== Ephrin B2 (EFNB2) in Canis lupus ==

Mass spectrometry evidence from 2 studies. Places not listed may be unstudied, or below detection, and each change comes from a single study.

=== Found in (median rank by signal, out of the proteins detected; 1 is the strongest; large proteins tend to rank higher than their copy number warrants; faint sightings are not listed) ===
cerebrospinal fluid	no. 510 of 1000 (1 study)

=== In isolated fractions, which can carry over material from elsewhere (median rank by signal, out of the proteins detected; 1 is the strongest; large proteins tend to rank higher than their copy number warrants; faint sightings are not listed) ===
cerebrospinal fluid, depleted of abundant proteins	no. 320 of 1100 (1 study)

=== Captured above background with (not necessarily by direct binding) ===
claudin 18.2 pull-down vs GFP alone, in anti-GFP pull-downs from MDCK-C7 cells expressing tagged human claudins or GFP: 3.2x (n=4)